## Vitamins, cofactors and amines in uninfected Prochlorococcus marinus MED4 cultures at 12 hours (reversed-phase LC-MS)

Non-axenic cultures of the marine cyanobacterium Prochlorococcus MED4, together with their associated heterotrophic bacteria, were grown without virus and collected on filters 12 hours into the experiment. The extracts were run on a targeted reversed-phase panel covering B vitamins, cofactor precursors and a few amino acids and amines.

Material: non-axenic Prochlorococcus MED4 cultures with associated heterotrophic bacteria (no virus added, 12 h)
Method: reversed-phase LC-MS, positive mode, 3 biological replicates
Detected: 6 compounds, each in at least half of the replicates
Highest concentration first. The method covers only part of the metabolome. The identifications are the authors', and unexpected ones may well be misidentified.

S-Adenosylmethionine
S-Adenosylhomocysteine
Agmatine	seen in 2 of 3
Pyridoxal
Desthiobiotin
Pyridoxine

S-adenosylmethionine, the cell's main methyl donor, leads this small targeted panel, followed by its demethylated product S-adenosylhomocysteine. Because the cultures are non-axenic, part of the signal may come from the associated heterotrophic bacteria rather than from Prochlorococcus.